Title: FAM13C (Protein FAM13C), Homo sapiens

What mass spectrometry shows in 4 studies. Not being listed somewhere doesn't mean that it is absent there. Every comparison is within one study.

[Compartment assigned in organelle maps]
* plasma membrane; iNeurons

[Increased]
* differentiation day 1 (24 h) vs proliferating myoblasts (day -1) — immortalized human KM155C25 skeletal muscle satellite cells — 1.6-fold (n=3)

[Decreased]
* HSV-1 (MOI 0.1, 5 days) vs mock infection — human iPSC-derived (KOLF2.1J) neurons differentiated for 21 days — 3.5-fold (n=3)

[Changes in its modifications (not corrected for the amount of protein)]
* S238 phosphorylation (Q8NE31): 10% serum (10 min) vs untreated — human ML-1 cells — 5.6-fold higher (n=4)